N-Arachidonoyltaurine

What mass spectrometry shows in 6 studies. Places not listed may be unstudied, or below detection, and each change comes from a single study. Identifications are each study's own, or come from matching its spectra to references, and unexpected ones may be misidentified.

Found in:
* right ventricle (Rattus norvegicus) | 2 studies
* heart (Mus musculus) | 1 study
* colon mucosa (Mus musculus) | 1 study
* proximal small intestine contents (Mus musculus) | 1 study
* mid small intestine contents (Mus musculus) | 1 study
* distal small intestine contents (Mus musculus) | 1 study
* colon contents (Mus musculus) | 1 study
* hippocampus (Rattus norvegicus) | 1 study

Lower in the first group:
* amoxicillin vs vehicle [luminal contents of the distal small intestine of C57BL/6 mice]: 12x (n=6)
* amoxicillin vs vehicle [luminal contents of the mid small intestine of C57BL/6 mice]: 2.7x (n=6)
* SC144 vs vehicle, both in monocrotaline rats [right ventricular free wall of adult male rats]: 1.6x (n=10)